## cryaba (Alpha-crystallin B chain) in Danio rerio

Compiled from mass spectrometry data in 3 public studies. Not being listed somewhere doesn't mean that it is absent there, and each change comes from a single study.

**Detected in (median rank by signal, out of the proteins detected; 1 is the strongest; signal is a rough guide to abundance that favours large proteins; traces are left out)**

• eye	#16 of 1700 (2 studies, 10 to 21)

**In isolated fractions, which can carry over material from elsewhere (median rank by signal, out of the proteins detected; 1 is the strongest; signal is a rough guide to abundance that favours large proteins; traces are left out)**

• lens, cortex	#17 of 1600 (1 study)
• lens, nucleus	#25 of 1500 (1 study)